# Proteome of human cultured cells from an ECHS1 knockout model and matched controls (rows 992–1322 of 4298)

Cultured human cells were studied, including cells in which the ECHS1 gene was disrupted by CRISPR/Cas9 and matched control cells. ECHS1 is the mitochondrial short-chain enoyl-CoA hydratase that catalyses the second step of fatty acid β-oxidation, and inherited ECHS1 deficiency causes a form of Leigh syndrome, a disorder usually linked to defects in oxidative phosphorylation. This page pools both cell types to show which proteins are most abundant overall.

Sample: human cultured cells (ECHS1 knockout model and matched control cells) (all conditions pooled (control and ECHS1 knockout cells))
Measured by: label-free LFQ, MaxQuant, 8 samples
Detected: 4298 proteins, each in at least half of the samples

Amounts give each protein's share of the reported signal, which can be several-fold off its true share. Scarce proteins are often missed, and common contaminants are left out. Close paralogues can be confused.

Symbol	Accession	Name	Abundance (ppm)	Seen in
NUP205	Q92621	Nuclear pore complex protein Nup205	150	8/8
ILVBL	A1L0T0	2-hydroxyacyl-CoA lyase 2	150	8/8
CSNK2A1/CSNK2A3	P68400	Casein kinase II subunit alpha	150	8/8
LACTB	P83111	Serine beta-lactamase-like protein LACTB, mitochondrial	150	8/8
MRTO4	Q9UKD2	mRNA turnover protein 4 homolog	150	8/8
PSMD2	Q13200	26S proteasome non-ATPase regulatory subunit 2	150	8/8
MYADM	Q96S97	Myeloid-associated differentiation marker	150	8/8
DLG1	Q12959	Disks large homolog 1	150	8/8
CHTOP	Q9Y3Y2	Chromatin target of PRMT1 protein	150	8/8
RANBP1	P43487	Ran-specific GTPase-activating protein	150	8/8
CTNND1	O60716	Catenin delta-1	150	8/8
MTHFD1L	Q6UB35	Monofunctional C1-tetrahydrofolate synthase, mitochondrial	150	8/8
NDUFB6	O95139	NADH dehydrogenase [ubiquinone] 1 beta subcomplex subunit 6	150	8/8
EMC6	Q9BV81	ER membrane protein complex subunit 6	150	8/8
EIF3B	P55884	Eukaryotic translation initiation factor 3 subunit B	150	8/8
MACROD1	Q9BQ69	ADP-ribose glycohydrolase MACROD1	150	8/8
IQGAP1	P46940	Ras GTPase-activating-like protein IQGAP1	150	8/8
VRK1	Q99986	Serine/threonine-protein kinase VRK1	150	8/8
SF3B1	O75533	Splicing factor 3B subunit 1	150	8/8
NDUFAF4	Q9P032	NADH dehydrogenase [ubiquinone] 1 alpha subcomplex assembly factor 4	150	8/8
ETF1	P62495	Eukaryotic peptide chain release factor subunit 1	150	8/8
NSUN2	Q08J23	RNA cytosine C(5)-methyltransferase NSUN2	150	8/8
COL6A3	P12111	Collagen alpha-3(VI) chain	150	8/8
ALDH7A1	P49419	Alpha-aminoadipic semialdehyde dehydrogenase	150	8/8
SF1	Q15637	Splicing factor 1	150	8/8
MSMO1	Q15800	Methylsterol monooxygenase 1	150	8/8
MYBBP1A	Q9BQG0	Myb-binding protein 1A	150	8/8
SUPV3L1	Q8IYB8	ATP-dependent RNA helicase SUPV3L1, mitochondrial	150	8/8
PARL	Q9H300	Presenilin-associated rhomboid-like protein, mitochondrial	150	8/8
DKC1	O60832	H/ACA ribonucleoprotein complex subunit DKC1	150	8/8
EWSR1	Q01844	RNA-binding protein EWS	150	8/8
CPT1A	P50416	Carnitine O-palmitoyltransferase 1, liver isoform	150	8/8
MRPL13	Q9BYD1	Large ribosomal subunit protein uL13m	150	8/8
PFN2	P35080	Profilin-2	150	8/8
PODXL	O00592	Podocalyxin	150	8/8
LSG1	Q9H089	Large subunit GTPase 1 homolog	150	8/8
RAP1A	P62834	Ras-related protein Rap-1A	150	8/8
FKBP10	Q96AY3	Peptidyl-prolyl cis-trans isomerase FKBP10	150	8/8
SUN1	O94901	SUN domain-containing protein 1	150	8/8
MDH1	P40925	Malate dehydrogenase, cytoplasmic	150	8/8
SV2A	Q7L0J3	Synaptic vesicle glycoprotein 2A	150	8/8
CAPZA1	P52907	F-actin-capping protein subunit alpha-1	150	8/8
SDF2L1	Q9HCN8	Stromal cell-derived factor 2-like protein 1	150	8/8
TMED4	Q7Z7H5	Transmembrane emp24 domain-containing protein 4	150	8/8
ETFA	P13804	Electron transfer flavoprotein subunit alpha, mitochondrial	150	8/8
PLGRKT	Q9HBL7	Plasminogen receptor (KT)	150	8/8
MRPL46	Q9H2W6	Large ribosomal subunit protein mL46	150	8/8
ABCB7	O75027	Iron-sulfur clusters transporter ABCB7, mitochondrial	150	8/8
YME1L1	Q96TA2	ATP-dependent zinc metalloprotease YME1L1	150	8/8
ACAA1	P09110	3-ketoacyl-CoA thiolase, peroxisomal	140	8/8
COX11	Q9Y6N1	Cytochrome c oxidase assembly protein COX11, mitochondrial	140	8/8
TIMM17B	O60830	Mitochondrial import inner membrane translocase subunit Tim17-B	140	8/8
MRPL55	Q7Z7F7	Large ribosomal subunit protein mL55	140	8/8
SNRPB	P14678	Small nuclear ribonucleoprotein-associated proteins B and B'	140	8/8
POLRMT	O00411	DNA-directed RNA polymerase, mitochondrial	140	8/8
EMC3	Q9P0I2	ER membrane protein complex subunit 3	140	8/8
CNPY3	Q9BT09	Protein canopy homolog 3	140	8/8
NUDC	Q9Y266	Nuclear migration protein nudC	140	8/8
SMU1	Q2TAY7	WD40 repeat-containing protein SMU1	140	8/8
ERH	P84090	Enhancer of rudimentary homolog	140	8/8
BAG2	O95816	BAG family molecular chaperone regulator 2	140	8/8
RTCB	Q9Y3I0	RNA-splicing ligase RtcB homolog	140	8/8
DTYMK	P23919	Thymidylate kinase	140	8/8
MRPS30	Q9NP92	Large ribosomal subunit protein mL65	140	8/8
DERL2	Q9GZP9	Derlin-2	140	8/8
NDUFS4	O43181	NADH dehydrogenase [ubiquinone] iron-sulfur protein 4, mitochondrial	140	8/8
MRPL43	Q8N983	Large ribosomal subunit protein mL43	140	8/8
TIMM21	Q9BVV7	Mitochondrial import inner membrane translocase subunit Tim21	140	8/8
SLC25A15	Q9Y619	Mitochondrial ornithine transporter 1	140	8/8
RAB21	Q9UL25	Ras-related protein Rab-21	140	8/8
ARL6IP5	O75915	PRA1 family protein 3	140	8/8
BCAT2	O15382	Branched-chain-amino-acid aminotransferase, mitochondrial	140	8/8
EBNA1BP2	Q99848	Probable rRNA-processing protein EBP2	140	8/8
PLEC	Q15149	Plectin	140	8/8
ABCE1	P61221	ATP-binding cassette sub-family E member 1	140	8/8
ACTR1A	P61163	Alpha-centractin	140	8/8
MRPL22	Q9NWU5	Large ribosomal subunit protein uL22m	140	8/8
TPP1	O14773	Tripeptidyl-peptidase 1	140	8/8
CNBP	P62633	CCHC-type zinc finger nucleic acid binding protein	140	8/8
RUVBL2	Q9Y230	RuvB-like 2	140	8/8
HSPA4	P34932	Heat shock 70 kDa protein 4	140	8/8
DUT	P33316	Deoxyuridine 5'-triphosphate nucleotidohydrolase, mitochondrial	140	8/8
MBOAT7	Q96N66	Membrane-bound acylglycerophosphatidylinositol O-acyltransferase MBOAT7	140	8/8
NSF	P46459	Vesicle-fusing ATPase	140	8/8
NCLN	Q969V3	BOS complex subunit NCLN	140	8/8
MRPL9	Q9BYD2	Large ribosomal subunit protein bL9m	140	8/8
MT-ND5	P03915	NADH-ubiquinone oxidoreductase chain 5	140	8/8
FOSL1	P15407	Fos-related antigen 1	140	8/8
SDCBP	O00560	Syntenin-1	140	8/8
DHCR24	Q15392	Delta(24)-sterol reductase	140	8/8
PMPCB	O75439	Mitochondrial-processing peptidase subunit beta	140	8/8
KLHL6	Q8WZ60	Kelch-like protein 6	140	7/8
RBM39	Q14498	RNA-binding protein 39	140	8/8
LPCAT4	Q643R3	Lysophospholipid acyltransferase LPCAT4	140	8/8
SRP9	P49458	Signal recognition particle 9 kDa protein	140	8/8
DYNC1LI2	O43237	Cytoplasmic dynein 1 light intermediate chain 2	140	8/8
CUL1	Q13616	Cullin-1	140	8/8
UQCC1	Q9NVA1	Ubiquinol-cytochrome c reductase complex assembly factor 1	140	8/8
RAC2	P15153	Ras-related C3 botulinum toxin substrate 2	140	8/8
COLGALT1	Q8NBJ5	Procollagen galactosyltransferase 1	140	8/8
PI4K2A	Q9BTU6	Phosphatidylinositol 4-kinase type 2-alpha	140	8/8
EIF2S3/EIF2S3B	P41091	Eukaryotic translation initiation factor 2 subunit 3	140	8/8
EIF3I	Q13347	Eukaryotic translation initiation factor 3 subunit I	140	8/8
NUDT21	O43809	Cleavage and polyadenylation specificity factor subunit 5	140	8/8
ITGB5	P18084	Integrin beta-5	140	8/8
CD276	Q5ZPR3	CD276 antigen	130	8/8
PIH1D1	Q9NWS0	PIH1 domain-containing protein 1	130	8/8
MTFP1	Q9UDX5	Mitochondrial fission process protein 1	130	8/8
MACROH2A2	Q9P0M6	Core histone macro-H2A.2	130	8/8
MT-ATP8	P03928	ATP synthase F(0) complex subunit 8	130	8/8
SF3B3	Q15393	Splicing factor 3B subunit 3	130	8/8
TWF2	Q6IBS0	Twinfilin-2	130	8/8
PLOD1	Q02809	Procollagen-lysine,2-oxoglutarate 5-dioxygenase 1	130	8/8
SCRIB	Q14160	Protein scribble homolog	130	8/8
EMC8	O43402	ER membrane protein complex subunit 8	130	8/8
MPC2	O95563	Mitochondrial pyruvate carrier 2	130	8/8
ADSL	P30566	Adenylosuccinate lyase	130	8/8
RNH1	P13489	Ribonuclease inhibitor	130	8/8
ECSIT	Q9BQ95	Evolutionarily conserved signaling intermediate in Toll pathway, mitochondrial	130	8/8
MRPS16	Q9Y3D3	Small ribosomal subunit protein bS16m	130	8/8
LIN7C	Q9NUP9	Protein lin-7 homolog C	130	8/8
BZW2	Q9Y6E2	eIF5-mimic protein 1	130	8/8
CHORDC1	Q9UHD1	Cysteine and histidine-rich domain-containing protein 1	130	8/8
ACOT1/ACOT2	Q86TX2	Acyl-coenzyme A thioesterase 1	130	8/8
PSAT1	Q9Y617	Phosphoserine aminotransferase	130	8/8
CDCP1	Q9H5V8	CUB domain-containing protein 1	130	8/8
P4HA1	P13674	Prolyl 4-hydroxylase subunit alpha-1	130	8/8
SLC7A1	P30825	High affinity cationic amino acid transporter 1	130	8/8
ACSL1	P33121	Long-chain-fatty-acid--CoA ligase 1	130	8/8
HSD17B11	Q8NBQ5	Estradiol 17-beta-dehydrogenase 11	130	8/8
OLA1	Q9NTK5	Obg-like ATPase 1	130	8/8
ATIC	P31939	Bifunctional purine biosynthesis protein ATIC	130	8/8
S100A13	Q99584	Protein S100-A13	130	8/8
CYB5R1	Q9UHQ9	NADH-cytochrome b5 reductase 1	130	8/8
KATNAL2	Q8IYT4	Katanin p60 ATPase-containing subunit A-like 2	130	6/8
LARS2	Q15031	Leucine--tRNA ligase, mitochondrial	130	8/8
SF3A3	Q12874	Splicing factor 3A subunit 3	130	8/8
MESD	Q14696	LRP chaperone MESD	130	8/8
SET/SETSIP	Q01105	Protein SET	130	8/8
CYB5A	P00167	Cytochrome b5	130	8/8
SACM1L	Q9NTJ5	Phosphatidylinositol-3-phosphatase SAC1	130	8/8
MAP2K1	Q02750	Dual specificity mitogen-activated protein kinase kinase 1	130	8/8
ARPC1B	O15143	Actin-related protein 2/3 complex subunit 1B	130	8/8
MT-CO3	P00414	Cytochrome c oxidase subunit 3	130	7/8
CTSA	P10619	Lysosomal protective protein	130	8/8
SYPL1	Q16563	Synaptophysin-like protein 1	130	8/8
AP2M1	Q96CW1	AP-2 complex subunit mu	130	8/8
FXR1	P51114	RNA-binding protein FXR1	130	8/8
PWWP2A	Q96N64	PWWP domain-containing protein 2A	130	8/8
MMP14	P50281	Matrix metalloproteinase-14	130	8/8
MRPL12	P52815	Large ribosomal subunit protein bL12m	130	8/8
KIF5B	P33176	Kinesin-1 heavy chain	130	8/8
SEC11A	P67812	Signal peptidase complex catalytic subunit SEC11A	130	8/8
AARS1	P49588	Alanine--tRNA ligase, cytoplasmic	130	8/8
SRRM2	Q9UQ35	Serine/arginine repetitive matrix protein 2	130	8/8
CNPY2	Q9Y2B0	Protein canopy homolog 2	130	8/8
ALDH3A2	P51648	Aldehyde dehydrogenase family 3 member A2	130	8/8
HDLBP	Q00341	Vigilin	130	8/8
MCCC1	Q96RQ3	Methylcrotonoyl-CoA carboxylase subunit alpha, mitochondrial	130	8/8
NLN	Q9BYT8	Neurolysin, mitochondrial	130	8/8
ERP44	Q9BS26	Endoplasmic reticulum resident protein 44	130	8/8
OXA1L	Q15070	Mitochondrial inner membrane protein OXA1L	130	8/8
SEC61G	P60059	Protein transport protein Sec61 subunit gamma	130	7/8
SGPL1	O95470	Sphingosine-1-phosphate lyase 1	130	8/8
KPNA2	P52292	Importin subunit alpha-1	130	8/8
FIS1	Q9Y3D6	Mitochondrial fission 1 protein	130	8/8
OXSM	Q9NWU1	3-oxoacyl-[acyl-carrier-protein] synthase, mitochondrial	130	8/8
PDLIM1	O00151	PDZ and LIM domain protein 1	130	8/8
STUB1	Q9UNE7	E3 ubiquitin-protein ligase CHIP	130	8/8
TARS2	Q9BW92	Threonine--tRNA ligase, mitochondrial	130	8/8
GNAO1	P09471	Guanine nucleotide-binding protein G(o) subunit alpha	130	8/8
BDH1	Q02338	D-beta-hydroxybutyrate dehydrogenase, mitochondrial	130	8/8
SEC13	P55735	Protein SEC13 homolog	130	8/8
TTN	Q8WZ42	Titin	130	8/8
HSDL2	Q6YN16	Hydroxysteroid dehydrogenase-like protein 2	130	8/8
RIDA	P52758	2-iminobutanoate/2-iminopropanoate deaminase	120	8/8
HSPB1	P04792	Heat shock protein beta-1	120	8/8
ACOT13	Q9NPJ3	Acyl-coenzyme A thioesterase 13	120	8/8
TM9SF4	Q92544	Transmembrane 9 superfamily member 4	120	8/8
UTP20	O75691	Small subunit processome component 20 homolog	120	8/8
AKR1B1	P15121	Aldo-keto reductase family 1 member B1	120	8/8
S100A11	P31949	Protein S100-A11	120	8/8
PRDX6	P30041	Peroxiredoxin-6	120	8/8
EHHADH	Q08426	Peroxisomal bifunctional enzyme	120	8/8
RUSF1	Q96GQ5	RUS family member 1	120	8/8
RNPS1	Q15287	RNA-binding protein with serine-rich domain 1	120	8/8
SEPTIN11	Q9NVA2	Septin-11	120	8/8
QARS1	P47897	Glutamine--tRNA ligase	120	8/8
YWHAG	P61981	14-3-3 protein gamma	120	8/8
GFPT2	O94808	Glutamine--fructose-6-phosphate aminotransferase [isomerizing] 2	120	8/8
PABPN1/BCL2L2	Q86U42	Polyadenylate-binding protein 2	120	8/8
TXNDC12	O95881	Thioredoxin domain-containing protein 12	120	8/8
MTX1	Q13505	Metaxin-1	120	8/8
MT-ND4	P03905	NADH-ubiquinone oxidoreductase chain 4	120	8/8
AP2A1	O95782	AP-2 complex subunit alpha-1	120	8/8
USP14	P54578	Ubiquitin carboxyl-terminal hydrolase 14	120	8/8
SSB	P05455	Lupus La protein	120	8/8
CLPB	Q9H078	Mitochondrial disaggregase	120	8/8
DNAJC5	Q9H3Z4	DnaJ homolog subfamily C member 5	120	8/8
ITGA5	P08648	Integrin alpha-5	120	8/8
DPY19L1	Q2PZI1	Protein C-mannosyl-transferase DPY19L1	120	8/8
ANXA11	P50995	Annexin A11	120	8/8
ZNF326	Q5BKZ1	DBIRD complex subunit ZNF326	120	8/8
CPVL	Q9H3G5	Probable serine carboxypeptidase CPVL	120	8/8
ECI1	P42126	Enoyl-CoA delta isomerase 1, mitochondrial	120	8/8
TPR	P12270	Nucleoprotein TPR	120	8/8
GATM	P50440	Glycine amidinotransferase, mitochondrial	120	8/8
MFSD10	Q14728	Major facilitator superfamily domain-containing protein 10	120	8/8
PYGL	P06737	Glycogen phosphorylase, liver form	120	8/8
HDAC1	Q13547	Histone deacetylase 1	120	8/8
FIBP	O43427	Acidic fibroblast growth factor intracellular-binding protein	120	8/8
CLPTM1	O96005	Putative lipid scramblase CLPTM1	120	8/8
EIF3A	Q14152	Eukaryotic translation initiation factor 3 subunit A	120	8/8
RHOT2	Q8IXI1	Mitochondrial Rho GTPase 2	120	8/8
PSMA7	O14818	Proteasome subunit alpha type-7	120	8/8
NADK2	Q4G0N4	NAD kinase 2, mitochondrial	120	8/8
RBBP7	Q16576	Histone-binding protein RBBP7	120	8/8
CTPS1	P17812	CTP synthase 1	120	8/8
ARPC4	P59998	Actin-related protein 2/3 complex subunit 4	120	8/8
AHCYL1	O43865	S-adenosylhomocysteine hydrolase-like protein 1	120	8/8
TMA7	Q9Y2S6	Translation machinery-associated protein 7	120	8/8
AAAS	Q9NRG9	Aladin	120	8/8
EIF5B	O60841	Eukaryotic translation initiation factor 5B	120	8/8
ZFR	Q96KR1	Zinc finger RNA-binding protein	120	8/8
PRPS1	P60891	Ribose-phosphate pyrophosphokinase 1	120	8/8
MRPS25	P82663	Small ribosomal subunit protein mS25	120	8/8
LAMB1	P07942	Laminin subunit beta-1	120	8/8
NPTN	Q9Y639	Neuroplastin	120	8/8
ABCD3	P28288	ATP-binding cassette sub-family D member 3	120	8/8
PDCD10	Q9BUL8	Programmed cell death protein 10	120	8/8
TMEM214	Q6NUQ4	Transmembrane protein 214	120	8/8
STRBP	Q96SI9	Spermatid perinuclear RNA-binding protein	120	8/8
DNAJC3	Q13217	DnaJ homolog subfamily C member 3	120	8/8
GADD45GIP1	Q8TAE8	Large ribosomal subunit protein mL64	120	8/8
SCAMP2	O15127	Secretory carrier-associated membrane protein 2	120	8/8
UQCC2	Q9BRT2	Ubiquinol-cytochrome c reductase complex assembly factor 2	120	8/8
TMEM87A	Q8NBN3	Transmembrane protein 87A	120	8/8
PSMB6	P28072	Proteasome subunit beta type-6	120	8/8
IARS1	P41252	Isoleucine--tRNA ligase, cytoplasmic	120	8/8
ATAD3B	Q5T9A4	ATPase family AAA domain-containing protein 3B	120	8/8
BIN1	O00499	Myc box-dependent-interacting protein 1	120	8/8
MRPL47	Q9HD33	Large ribosomal subunit protein uL29m	120	8/8
EIF5	P55010	Eukaryotic translation initiation factor 5	120	8/8
EIF3C/EIF3CL	Q99613	Eukaryotic translation initiation factor 3 subunit C	120	8/8
PDCD6IP	Q8WUM4	Programmed cell death 6-interacting protein	120	8/8
EFTUD2	Q15029	116 kDa U5 small nuclear ribonucleoprotein component	120	8/8
MRPL15	Q9P015	Large ribosomal subunit protein uL15m	120	8/8
SPRYD4	Q8WW59	SPRY domain-containing protein 4	120	8/8
MRPS7	Q9Y2R9	Small ribosomal subunit protein uS7m	120	8/8
DDX39A	O00148	ATP-dependent RNA helicase DDX39A	120	8/8
COX16	Q9P0S2	Cytochrome c oxidase assembly protein COX16 homolog, mitochondrial	120	8/8
GOLT1B	Q9Y3E0	Vesicle transport protein GOT1B	120	8/8
GFM2	Q969S9	Ribosome-releasing factor 2, mitochondrial	120	8/8
TMX3	Q96JJ7	Protein disulfide-isomerase TMX3	120	8/8
TMEM11	P17152	Transmembrane protein 11, mitochondrial	120	8/8
DDRGK1	Q96HY6	DDRGK domain-containing protein 1	120	8/8
COA3	Q9Y2R0	Cytochrome c oxidase assembly factor 3 homolog, mitochondrial	120	8/8
ACOT7	O00154	Cytosolic acyl coenzyme A thioester hydrolase	120	8/8
SNRNP40	Q96DI7	U5 small nuclear ribonucleoprotein 40 kDa protein	120	8/8
MRPL52	Q86TS9	Large ribosomal subunit protein mL52	120	8/8
MRPS11	P82912	Small ribosomal subunit protein uS11m	120	8/8
DENR	O43583	Density-regulated protein	120	8/8
PRXL2A	Q9BRX8	Peroxiredoxin-like 2A	120	8/8
PROCR	Q9UNN8	Endothelial protein C receptor	120	8/8
TBL2	Q9Y4P3	Transducin beta-like protein 2	120	8/8
SNRPC	P09234	U1 small nuclear ribonucleoprotein C	110	8/8
ARPC5	O15511	Actin-related protein 2/3 complex subunit 5	110	8/8
ITM2C	Q9NQX7	Integral membrane protein 2C	110	8/8
NARS1	O43776	Asparagine--tRNA ligase, cytoplasmic	110	8/8
EIF2S2	P20042	Eukaryotic translation initiation factor 2 subunit 2	110	8/8
CA2	P00918	Carbonic anhydrase 2	110	8/8
GRN	P28799	Progranulin	110	8/8
HARS2	P49590	Histidine--tRNA ligase, mitochondrial	110	8/8
NDC1	Q9BTX1	Nucleoporin NDC1	110	8/8
SLC35A4	L0R6Q1	SLC35A4 upstream open reading frame protein	110	8/8
ARPC2	O15144	Actin-related protein 2/3 complex subunit 2	110	8/8
MSH2	P43246	DNA mismatch repair protein Msh2	110	8/8
EFNB1	P98172	Ephrin-B1	110	8/8
TIMM29	Q9BSF4	Mitochondrial import inner membrane translocase subunit Tim29	110	8/8
CDV3	Q9UKY7	Protein CDV3 homolog	110	8/8
SRSF9	Q13242	Serine/arginine-rich splicing factor 9	110	8/8
GTF2I	P78347	General transcription factor II-I	110	8/8
PSMC6	P62333	26S proteasome regulatory subunit 10B	110	8/8
TJP2	Q9UDY2	Tight junction protein 2	110	8/8
NT5C3A	Q9H0P0	Cytosolic 5'-nucleotidase 3A	110	8/8
MRPL28	Q13084	Large ribosomal subunit protein bL28m	110	8/8
PNN	Q9H307	Pinin	110	8/8
ERGIC1	Q969X5	Endoplasmic reticulum-Golgi intermediate compartment protein 1	110	8/8
EIF4G1	Q04637	Eukaryotic translation initiation factor 4 gamma 1	110	8/8
SMARCC1	Q92922	SWI/SNF complex subunit SMARCC1	110	8/8
ITGB3	P05106	Integrin beta-3	110	8/8
CD55	P08174	Complement decay-accelerating factor	110	8/8
SLC39A14	Q15043	Metal cation symporter ZIP14	110	8/8
MRPS23	Q9Y3D9	Small ribosomal subunit protein mS23	110	8/8
DAP3	P51398	Small ribosomal subunit protein mS29	110	8/8
CEPT1	Q9Y6K0	Choline/ethanolaminephosphotransferase 1	110	8/8
TUBB3	Q13509	Tubulin beta-3 chain	110	7/8
PICALM	Q13492	Phosphatidylinositol-binding clathrin assembly protein	110	8/8
FAM210A	Q96ND0	Protein FAM210A	110	8/8
CTSZ	Q9UBR2	Cathepsin Z	110	8/8
RDH14	Q9HBH5	Retinol dehydrogenase 14	110	8/8
TMEM165	Q9HC07	Putative divalent cation/proton antiporter TMEM165	110	8/8
PPP1CB	P62140	Serine/threonine-protein phosphatase PP1-beta catalytic subunit	110	8/8
EIF1	P41567	Eukaryotic translation initiation factor 1	110	8/8
ACAT2	Q9BWD1	Acetyl-CoA acetyltransferase, cytosolic	110	8/8
PUS1	Q9Y606	Pseudouridylate synthase 1 homolog	110	8/8
YES1	P07947	Tyrosine-protein kinase Yes	110	8/8
SCFD1	Q8WVM8	Sec1 family domain-containing protein 1	110	8/8
MUL1	Q969V5	Mitochondrial ubiquitin ligase activator of NFKB 1	110	8/8
CDH2	P19022	Cadherin-2	110	8/8
PUF60	Q9UHX1	Poly(U)-binding-splicing factor PUF60	110	8/8
MRPS5	P82675	Small ribosomal subunit protein uS5m	110	8/8
MDC1	Q14676	Mediator of DNA damage checkpoint protein 1	110	8/8
MRPL50	Q8N5N7	Large ribosomal subunit protein mL50	110	8/8
RAB18	Q9NP72	Ras-related protein Rab-18	110	8/8
DPYSL3	Q14195	Dihydropyrimidinase-related protein 3	110	8/8
SARS2	Q9NP81	Serine--tRNA ligase, mitochondrial	110	8/8
TIMMDC1	Q9NPL8	Complex I assembly factor TIMMDC1, mitochondrial	110	8/8
DNMT1	P26358	DNA (cytosine-5)-methyltransferase 1	110	8/8
LAMTOR1	Q6IAA8	Ragulator complex protein LAMTOR1	110	8/8
BET1	O15155	BET1 homolog	110	8/8
ACTR2	P61160	Actin-related protein 2	110	8/8
CSTB	P04080	Cystatin-B	110	8/8
VPS45	Q9NRW7	Vacuolar protein sorting-associated protein 45	110	8/8
NUP58	Q9BVL2	Nucleoporin p58/p45	110	8/8
REEP6	Q96HR9	Receptor expression-enhancing protein 6	110	8/8
CYRIB	Q9NUQ9	CYFIP-related Rac1 interactor B	110	8/8
FAM136A	Q96C01	Protein FAM136A	110	8/8
GNAQ	P50148	Guanine nucleotide-binding protein G(q) subunit alpha	110	8/8
SEC23B	Q15437	Protein transport protein Sec23B	110	8/8
MT2A/MT1M/MT1X/…	P02795	Metallothionein-2	110	8/8